== CHLRE_12g510800v5 (Mg-protoporphyrin IX chelatase) in Chlamydomonas reinhardtii ==

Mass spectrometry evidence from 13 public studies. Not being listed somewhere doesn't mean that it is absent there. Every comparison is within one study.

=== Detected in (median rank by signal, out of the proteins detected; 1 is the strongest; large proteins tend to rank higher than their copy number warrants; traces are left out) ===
  cultured cells | rank 870 of 2700 (10 studies, middle half 570 to 900)

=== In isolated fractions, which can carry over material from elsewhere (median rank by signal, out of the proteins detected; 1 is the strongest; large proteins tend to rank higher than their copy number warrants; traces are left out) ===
  cilia | rank 280 of 1100 (1 study)
  cultured cells, thylakoids | rank 440 of 2200 (1 study)

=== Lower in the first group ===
  very low CO2 (24 h) vs high CO2, in wild type [Chlamydomonas reinhardtii CC-4349 cells grown photoautotrophically]: 3.5x (n=6)
  very low CO2 (24 h) vs high CO2, in CP12 deletion mutant [Chlamydomonas reinhardtii CC-4349 cells grown photoautotrophically]: 2x (n=6)

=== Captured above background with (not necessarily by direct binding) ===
  uL5c-HA pull-down vs untagged control, both at 25 °C [anti-HA pull-downs of plastid ribosomes (uL5c-HA) from Chlamydomonas reinhardtii CC-1690 cells vs anti-HA pull-downs from Chlamydomonas reinhardtii CC-1690 cells without HA-tagged protein]: 33x (n=3)
  uL5c-HA pull-down vs untagged control, both after 15 min at 40 °C [anti-HA pull-downs of plastid ribosomes (uL5c-HA) from Chlamydomonas reinhardtii CC-1690 cells vs anti-HA pull-downs from Chlamydomonas reinhardtii CC-1690 cells without HA-tagged protein]: 19x (n=3)
  uL5c-HA pull-down vs untagged control, both after 180 min at 40 °C [anti-HA pull-downs of plastid ribosomes (uL5c-HA) from Chlamydomonas reinhardtii CC-1690 cells vs anti-HA pull-downs from Chlamydomonas reinhardtii CC-1690 cells without HA-tagged protein]: 89x (n=3)